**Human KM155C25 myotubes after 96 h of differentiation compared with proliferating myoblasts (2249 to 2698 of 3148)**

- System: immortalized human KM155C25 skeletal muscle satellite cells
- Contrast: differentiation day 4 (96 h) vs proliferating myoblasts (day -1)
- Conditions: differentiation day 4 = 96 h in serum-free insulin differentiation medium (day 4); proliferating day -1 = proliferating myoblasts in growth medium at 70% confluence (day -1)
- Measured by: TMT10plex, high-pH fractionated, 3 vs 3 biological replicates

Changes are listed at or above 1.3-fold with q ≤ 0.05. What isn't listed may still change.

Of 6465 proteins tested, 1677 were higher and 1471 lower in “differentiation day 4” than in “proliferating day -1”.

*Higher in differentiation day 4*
gene name	accession	fold change
RAD23B	P54727	1.4-fold
AFG3L2	Q9Y4W6	1.4-fold
NDUFS3	O75489	1.4-fold
ABCF1	Q8NE71	1.4-fold
EXOC7	Q9UPT5	1.4-fold
PAXX	Q9BUH6	1.4-fold
UQCRFS1	P47985	1.4-fold
PBLD	P30039	1.4-fold
AGK	Q53H12	1.4-fold
PRKACA	P17612	1.4-fold
RAP2B	P61225	1.4-fold
UBR3	Q6ZT12	1.4-fold
DAD1	P61803	1.4-fold
NIPSNAP3A	Q9UFN0	1.4-fold
TRAP1	Q12931	1.4-fold
RIOX1	Q9H6W3	1.4-fold
ALS2	Q96Q42	1.4-fold
IPO13	O94829	1.4-fold
ARHGAP12	Q8IWW6	1.4-fold
HSDL1	Q3SXM5	1.4-fold
GPC6	Q9Y625	1.4-fold
DDX39B	Q13838	1.4-fold
TIMP2	P16035	1.4-fold
MDN1	Q9NU22	1.4-fold
HSPA1A	P0DMV8	1.4-fold
ATP6V0A1	Q93050	1.4-fold
EVI5L	Q96CN4	1.4-fold
RELCH	Q9P260	1.4-fold
CRADD	P78560	1.4-fold
RAB31	Q13636	1.4-fold
STAU2	Q9NUL3	1.4-fold
SNX15	Q9NRS6	1.4-fold
EEF2K	O00418	1.4-fold
RNF123	Q5XPI4	1.4-fold
MRPS6	P82932	1.4-fold
COG3	Q96JB2	1.4-fold
ME2	P23368	1.4-fold
KCNJ6	P48051	1.4-fold
FHIP1B	Q8N612	1.4-fold
MAN2B1	O00754	1.4-fold
GNB1	P62873	1.4-fold
PREP	P48147	1.4-fold
IARS1	P41252	1.4-fold
KIF2A	O00139	1.4-fold
EPM2AIP1	Q7L775	1.4-fold
NDUFA7	O95182	1.4-fold
PPM1A	P35813	1.4-fold
MRPL2	Q5T653	1.4-fold
EIF4E2	O60573	1.4-fold
ACADVL	P49748	1.4-fold
TMEM43	Q9BTV4	1.4-fold
NT5C2	P49902	1.4-fold
RBM24	Q9BX46	1.4-fold
MCFD2	Q8NI22	1.4-fold
ARHGEF6	Q15052	1.4-fold
IDH3B	O43837	1.4-fold
MDH2	P40926	1.4-fold
AHCYL2	Q96HN2	1.4-fold
NDUFB8	O95169	1.4-fold
HMGN3	Q15651	1.4-fold
CLPTM1	O96005	1.4-fold
GRB2	P62993	1.4-fold
MIDEAS	Q6PJG2	1.4-fold
DNPEP	Q9ULA0	1.4-fold
FADS1	O60427	1.4-fold
HS1BP3	Q53T59	1.4-fold
MTMR3	Q13615	1.4-fold
COG1	Q8WTW3	1.4-fold
VCP	P55072	1.4-fold
NDUFB7	P17568	1.4-fold
PRKACB	P22694	1.4-fold
HSDL2	Q6YN16	1.4-fold
GCLC	P48506	1.4-fold
PCMTD2	Q9NV79	1.4-fold
TBC1D22A	Q8WUA7	1.4-fold
PPP3CB	P16298	1.4-fold
ETFB	P38117	1.4-fold
KLHL36	Q8N4N3	1.4-fold
GOLGA4	Q13439	1.4-fold
AGPS	O00116	1.4-fold
UQCRB	P14927	1.4-fold
MAP3K20	Q9NYL2	1.4-fold
DECR2	Q9NUI1	1.4-fold
FYN	P06241	1.4-fold
IFI35	P80217	1.4-fold
PLEKHM2	Q8IWE5	1.4-fold
NAA25	Q14CX7	1.4-fold
FBXO30	Q8TB52	1.4-fold
CRMP1	Q14194	1.4-fold
PPP4R3A	Q6IN85	1.4-fold
MBTPS2	O43462	1.4-fold
NSFL1C	Q9UNZ2	1.4-fold
MRPL22	Q9NWU5	1.4-fold
NDUFS1	P28331	1.4-fold
PSMD14	O00487	1.4-fold
NDUFB9	Q9Y6M9	1.4-fold
PDCD4	Q53EL6	1.4-fold
PDLIM4	P50479	1.4-fold
VDAC2	P45880	1.4-fold
CCDC43	Q96MW1	1.4-fold
GRN	P28799	1.4-fold
PEX2	P28328	1.4-fold
UBA5	Q9GZZ9	1.4-fold
FURIN	P09958	1.4-fold
NUDT16	Q96DE0	1.4-fold
RDH11	Q8TC12	1.4-fold
DHRS7	Q9Y394	1.4-fold
EARS2	Q5JPH6	1.4-fold
ABCB10	Q9NRK6	1.4-fold
LANCL2	Q9NS86	1.4-fold
UQCRH	P07919	1.4-fold
GIT1	Q9Y2X7	1.4-fold
CSNK2A2	P19784	1.4-fold
DLAT	P10515	1.4-fold
MIA3	Q5JRA6	1.4-fold
EIF2B5	Q13144	1.4-fold
TEX10	Q9NXF1	1.4-fold
FERMT2	Q96AC1	1.4-fold
ECSIT	Q9BQ95	1.4-fold
ABCD3	P28288	1.4-fold
OCIAD1	Q9NX40	1.4-fold
PELP1	Q8IZL8	1.4-fold
GALM	Q96C23	1.4-fold
MYO10	Q9HD67	1.4-fold
CDH15	P55291	1.4-fold
VAC14	Q08AM6	1.4-fold
ERP29	P30040	1.4-fold
TMED2	Q15363	1.4-fold
PHB2	Q99623	1.4-fold
DCAKD	Q8WVC6	1.4-fold
SCRIB	Q14160	1.4-fold
BMP1	P13497	1.4-fold
VPS25	Q9BRG1	1.4-fold
NGDN	Q8NEJ9	1.4-fold
ATP5ME	P56385	1.4-fold
OXSM	Q9NWU1	1.4-fold
PEX5	P50542	1.4-fold
SPRYD4	Q8WW59	1.4-fold
PDXP	Q96GD0	1.4-fold
FAM120C	Q9NX05	1.4-fold
SLC25A35	Q3KQZ1	1.4-fold
CENPC	Q03188	1.4-fold
IRF2BPL	Q9H1B7	1.4-fold
NDUFS5	O43920	1.4-fold
PHGDH	O43175	1.4-fold
P4HB	P07237	1.4-fold
HOMER3	Q9NSC5	1.4-fold
TBC1D10B	Q4KMP7	1.4-fold
DBN1	Q16643	1.4-fold
MCCC2	Q9HCC0	1.4-fold
APBA3	O96018	1.4-fold
ATP7A	Q04656	1.4-fold
CASKIN2	Q8WXE0	1.4-fold
VPS33A	Q96AX1	1.4-fold
ABR	Q12979	1.4-fold
GNB2	P62879	1.4-fold
NCOA1	Q15788	1.4-fold
FBXL8	Q96CD0	1.4-fold
SGSM3	Q96HU1	1.4-fold
RAB5B	P61020	1.4-fold
TTC1	Q99614	1.4-fold
BLVRB	P30043	1.4-fold
ESYT2	A0FGR8	1.4-fold
ITM2B	Q9Y287	1.4-fold
PFN2	P35080	1.4-fold
MVB12A	Q96EY5	1.4-fold
PCDHB14	Q9Y5E9	1.4-fold
PTBP2	Q9UKA9	1.4-fold
FER	P16591	1.4-fold
SPG7	Q9UQ90	1.4-fold
DDHD1	Q8NEL9	1.4-fold
ACSF2	Q96CM8	1.4-fold
TMEM126A	Q9H061	1.4-fold
RBMXL1	Q96E39	1.4-fold
COA3	Q9Y2R0	1.4-fold
ATP13A1	Q9HD20	1.4-fold
TAMM41	Q96BW9	1.4-fold
SLC25A20	O43772	1.4-fold
SLC25A12	O75746	1.4-fold
EEF1AKMT1	Q8WVE0	1.4-fold
MFN2	O95140	1.4-fold
AP3S2	P59780	1.4-fold
CAVIN3	Q969G5	1.4-fold
SPG21	Q9NZD8	1.4-fold
CRLF3	Q8IUI8	1.4-fold
ECI2	O75521	1.4-fold
FAHD1	Q6P587	1.4-fold
BLMH	Q13867	1.4-fold
HTT	P42858	1.4-fold
PIKFYVE	Q9Y2I7	1.4-fold
APP	P05067	1.4-fold
IDE	P14735	1.4-fold
MPP7	Q5T2T1	1.4-fold
TMEM161A	Q9NX61	1.4-fold
CHMP5	Q9NZZ3	1.4-fold
CUL3	Q13618	1.4-fold
SUPV3L1	Q8IYB8	1.4-fold
FNTB	P49356	1.4-fold
HLA-C	P10321	1.4-fold
EIPR1	Q53HC9	1.4-fold
CHMP4B	Q9H444	1.4-fold
CHCHD3	Q9NX63	1.4-fold
SBF2	Q86WG5	1.4-fold
UFL1	O94874	1.4-fold
TRAPPC9	Q96Q05	1.4-fold
COG8	Q96MW5	1.4-fold
C2CD2L	O14523	1.4-fold
STK39	Q9UEW8	1.4-fold
CHKB	Q9Y259	1.4-fold
BPNT2	Q9NX62	1.4-fold
AP4E1	Q9UPM8	1.4-fold
USP25	Q9UHP3	1.4-fold
PSMD3	O43242	1.4-fold
TRMU	O75648	1.4-fold
SUN1	O94901	1.4-fold
GNA13	Q14344	1.4-fold
IST1	P53990	1.4-fold
MTIF3	Q9H2K0	1.4-fold
GSPT2	Q8IYD1	1.4-fold
TSG101	Q99816	1.4-fold
DYM	Q7RTS9	1.4-fold
PPP2R5A	Q15172	1.4-fold
UQCRC1	P31930	1.4-fold
PABPC4	Q13310	1.4-fold
WDFY3	Q8IZQ1	1.4-fold

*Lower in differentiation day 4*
gene	protein id	fold change
GLIPR2	Q9H4G4	1.4-fold
NFXL1	Q6ZNB6	1.4-fold
DNM1L	O00429	1.4-fold
IPO5	O00410	1.4-fold
TACC1	O75410	1.4-fold
MARK2	Q7KZI7	1.4-fold
PTPRK	Q15262	1.4-fold
IFT88	Q13099	1.4-fold
PPWD1	Q96BP3	1.4-fold
RBMS2	Q15434	1.4-fold
COMMD3	Q9UBI1	1.4-fold
C9orf78	Q9NZ63	1.4-fold
DPF2	Q92785	1.4-fold
SNUPN	O95149	1.4-fold
RPS25	P62851	1.4-fold
ITPRID2	P28290	1.4-fold
TYW1	Q9NV66	1.4-fold
SMTN	P53814	1.4-fold
DEK	P35659	1.4-fold
SYAP1	Q96A49	1.4-fold
PHIP	Q8WWQ0	1.4-fold
ZNF184	Q99676	1.4-fold
PIN4	Q9Y237	1.4-fold
ERLIN2	O94905	1.4-fold
SEC61B	P60468	1.4-fold
MTAP	Q13126	1.4-fold
TXNL1	O43396	1.4-fold
RCC2	Q9P258	1.4-fold
PAF1	Q8N7H5	1.4-fold
ZNF326	Q5BKZ1	1.4-fold
C11orf68	Q9H3H3	1.4-fold
TAGLN	Q01995	1.4-fold
DUS3L	Q96G46	1.4-fold
RUVBL1	Q9Y265	1.4-fold
UBE2A	P49459	1.4-fold
PCBP2	Q15366	1.4-fold
DCTN4	Q9UJW0	1.4-fold
LRRC59	Q96AG4	1.4-fold
NCOA4	Q13772	1.4-fold
GSKIP	Q9P0R6	1.4-fold
S100A3	P33764	1.4-fold
SORBS3	O60504	1.4-fold
RPL11	P62913	1.4-fold
THY1	P04216	1.4-fold
ARPC2	O15144	1.4-fold
ZFAND3	Q9H8U3	1.4-fold
RAB5A	P20339	1.4-fold
PDLIM2	Q96JY6	1.4-fold
JMJD1C	Q15652	1.4-fold
FTH1	P02794	1.4-fold
UGDH	O60701	1.4-fold
PDLIM1	O00151	1.4-fold
ECD	O95905	1.4-fold
LPIN2	Q92539	1.4-fold
TALDO1	P37837	1.4-fold
SMC6	Q96SB8	1.4-fold
EML4	Q9HC35	1.4-fold
CDC42EP4	Q9H3Q1	1.4-fold
PFDN5	Q99471	1.4-fold
ZNF776	Q68DI1	1.4-fold
SFPQ	P23246	1.4-fold
STK24	Q9Y6E0	1.4-fold
TMEM214	Q6NUQ4	1.4-fold
GYPC	P04921	1.4-fold
HMCES	Q96FZ2	1.4-fold
SERPINE2	P07093	1.4-fold
HNRNPC	P07910	1.4-fold
POLR2B	P30876	1.4-fold
TSPYL1	Q9H0U9	1.4-fold
DNAJC8	O75937	1.4-fold
RETSAT	Q6NUM9	1.4-fold
NOM1	Q5C9Z4	1.4-fold
SMNDC1	O75940	1.4-fold
TRMT6	Q9UJA5	1.4-fold
RIPK1	Q13546	1.4-fold
ARFGAP3	Q9NP61	1.4-fold
SNAP29	O95721	1.4-fold
TRAPPC3	O43617	1.4-fold
B4GALT4	O60513	1.4-fold
RAB32	Q13637	1.4-fold
ITPRIP	Q8IWB1	1.4-fold
YWHAZ	P63104	1.4-fold
PML	P29590	1.4-fold
TIMP1	P01033	1.4-fold
UMPS	P11172	1.4-fold
OSBPL11	Q9BXB4	1.4-fold
TPT1	P13693	1.4-fold
EXOSC9	Q06265	1.4-fold
LRRC42	Q9Y546	1.4-fold
TMOD2	Q9NZR1	1.4-fold
TRIM44	Q96DX7	1.4-fold
MPRIP	Q6WCQ1	1.4-fold
DNAL1	Q4LDG9	1.4-fold
OTUB1	Q96FW1	1.4-fold
RNASEH2A	O75792	1.4-fold
ORC5	O43913	1.4-fold
CHM	P24386	1.4-fold
XRN2	Q9H0D6	1.4-fold
STAU1	O95793	1.4-fold
EHMT1	Q9H9B1	1.4-fold
CCP110	O43303	1.4-fold
ACAP2	Q15057	1.4-fold
FSCN1	Q16658	1.4-fold
PWP2	Q15269	1.4-fold
CCT4	P50991	1.4-fold
APPL2	Q8NEU8	1.4-fold
SCAF4	O95104	1.4-fold
HNRNPA0	Q13151	1.4-fold
UBL5	Q9BZL1	1.4-fold
FLYWCH2	Q96CP2	1.4-fold
CFAP36	Q96G28	1.4-fold
LUC7L3	O95232	1.4-fold
NMT2	O60551	1.4-fold
BASP1	P80723	1.4-fold
COPS4	Q9BT78	1.4-fold
ADIRF	Q15847	1.4-fold
PTAR1	Q7Z6K3	1.4-fold
HPS3	Q969F9	1.4-fold
GPATCH1	Q9BRR8	1.4-fold
SF3A2	Q15428	1.4-fold
MTX1	Q13505	1.4-fold
ZMYND11	Q15326	1.4-fold
LRRFIP2	Q9Y608	1.4-fold
ANKRD27	Q96NW4	1.4-fold
DDAH1	O94760	1.4-fold
SELENOF	O60613	1.4-fold
HNRNPL	P14866	1.4-fold
FAT4	Q6V0I7	1.4-fold
ZBTB1	Q9Y2K1	1.4-fold
ZWILCH	Q9H900	1.4-fold
EXOSC10	Q01780	1.4-fold
TRAPPC5	Q8IUR0	1.4-fold
BAIAP2	Q9UQB8	1.4-fold
ITGB1	P05556	1.4-fold
STARD5	Q9NSY2	1.4-fold
RUFY2	Q8WXA3	1.4-fold
CNOT7	Q9UIV1	1.4-fold
SMARCE1	Q969G3	1.4-fold
KGD4	P82909	1.4-fold
SF3B2	Q13435	1.3-fold
EXOSC7	Q15024	1.3-fold
CTSZ	Q9UBR2	1.3-fold
MGMT	P16455	1.3-fold
CYCS	P99999	1.3-fold
DSEL	Q8IZU8	1.3-fold
MAPK7	Q13164	1.3-fold
NAV1	Q8NEY1	1.3-fold
CKAP4	Q07065	1.3-fold
PTPRA	P18433	1.3-fold
UTP23	Q9BRU9	1.3-fold
EIF2S3	P41091	1.3-fold
CHORDC1	Q9UHD1	1.3-fold
TRIM32	Q13049	1.3-fold
PTGR1	Q14914	1.3-fold
TOMM34	Q15785	1.3-fold
FKBP10	Q96AY3	1.3-fold
ADPGK	Q9BRR6	1.3-fold
DIS3	Q9Y2L1	1.3-fold
COPA	P53621	1.3-fold
ITGB5	P18084	1.3-fold
TUBG1	P23258	1.3-fold
DDX3X	O00571	1.3-fold
GATAD2B	Q8WXI9	1.3-fold
Q6ZSR9	Q6ZSR9	1.3-fold
STK4	Q13043	1.3-fold
H1-3	P16402	1.3-fold
SUB1	P53999	1.3-fold
KCNK6	Q9Y257	1.3-fold
CASTOR1	Q8WTX7	1.3-fold
NEK6	Q9HC98	1.3-fold
WIPI2	Q9Y4P8	1.3-fold
GPSM1	Q86YR5	1.3-fold
SF3B1	O75533	1.3-fold
TUBA1A	Q71U36	1.3-fold
TBC1D2B	Q9UPU7	1.3-fold
DGKA	P23743	1.3-fold
ZNF428	Q96B54	1.3-fold
ACTN4	O43707	1.3-fold
MED29	Q9NX70	1.3-fold
ZC3H13	Q5T200	1.3-fold
P3H1	Q32P28	1.3-fold
PLS3	P13797	1.3-fold
UBR5	O95071	1.3-fold
DCTD	P32321	1.3-fold
SETX	Q7Z333	1.3-fold
RPA1	P27694	1.3-fold
CAPRIN2	Q6IMN6	1.3-fold
INTS7	Q9NVH2	1.3-fold
TMEM237	Q96Q45	1.3-fold
RPL35A	P18077	1.3-fold
ROCK1	Q13464	1.3-fold
MBD2	Q9UBB5	1.3-fold
DOK1	Q99704	1.3-fold
SORD	Q00796	1.3-fold
AAMDC	Q9H7C9	1.3-fold
GTF3C5	Q9Y5Q8	1.3-fold
CARNMT1	Q8N4J0	1.3-fold
FIBP	O43427	1.3-fold
SH3PXD2B	A1X283	1.3-fold
DDX19B	Q9UMR2	1.3-fold
PBRM1	Q86U86	1.3-fold
SNRPA1	P09661	1.3-fold
PMM1	Q92871	1.3-fold
COMMD1	Q8N668	1.3-fold
AP2M1	Q96CW1	1.3-fold
UCK2	Q9BZX2	1.3-fold
GLG1	Q92896	1.3-fold
H6PD	O95479	1.3-fold
SHMT1	P34896	1.3-fold
NME1	P15531	1.3-fold
SPECC1L	Q69YQ0	1.3-fold
CBL	P22681	1.3-fold
TRA2B	P62995	1.3-fold
MPHOSPH6	Q99547	1.3-fold
IPO9	Q96P70	1.3-fold
PHF5A	Q7RTV0	1.3-fold
BTBD8	Q5XKL5	1.3-fold
ARID1B	Q8NFD5	1.3-fold
RNF2	Q99496	1.3-fold
DPY19L1	Q2PZI1	1.3-fold
ATIC	P31939	1.3-fold
MYOF	Q9NZM1	1.3-fold
SYNCRIP	O60506	1.3-fold
OGFRL1	Q5TC84	1.3-fold
WBP11	Q9Y2W2	1.3-fold